At2g35900, Mal d 1-associated protein, Arabidopsis thaliana

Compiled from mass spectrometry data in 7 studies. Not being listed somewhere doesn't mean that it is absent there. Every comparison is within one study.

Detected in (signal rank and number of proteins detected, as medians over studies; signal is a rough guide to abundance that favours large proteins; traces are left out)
  mature pollen — rank 2400 of 3700 (1 study)
  whole plant — rank 4300 of 10000 (1 study)

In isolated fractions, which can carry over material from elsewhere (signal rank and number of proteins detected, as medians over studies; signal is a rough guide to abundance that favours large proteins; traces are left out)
  cell suspension culture, soluble fraction — rank 1200 of 6000 (1 study)

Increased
  12-day-old Arabidopsis thaliana seedlings; snap33-1 mutant vs wild type: 4.8-fold (n=3)
  Arabidopsis thaliana Col-0 plants; nitrogen starvation vs control with nitrogen: 2-fold (n=4)
  Arabidopsis thaliana plants; nitrogen starvation vs control with nitrogen, in atg5 knockout: 2.1-fold (n=4)
  Arabidopsis thaliana plants; nitrogen starvation vs control with nitrogen, in atg7 knockout: 2-fold (n=4)
  Arabidopsis thaliana plants; nitrogen starvation vs control with nitrogen, in atg8 nine-gene mutant: 1.9-fold (n=4)

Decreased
  seeds of Arabidopsis thaliana accession Cvi-0 vs seeds of Arabidopsis thaliana accession Col-0; Cvi-0 vs Col-0, imbibed seeds, monosomal fraction: 3.3-fold (n=3)

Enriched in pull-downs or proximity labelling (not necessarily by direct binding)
  streptavidin pull-downs of mitochondria from Arabidopsis thaliana root cell cultures; MTF BirA mitochondrial pull-down vs wild-type control pull-down: 2.7-fold (n=3)
  mRACE affinity purifications from Arabidopsis thaliana root cultures; mRACE pull-down of MTF-labelled mitochondria vs wild-type negative control, root cultures: 2.5-fold (n=3)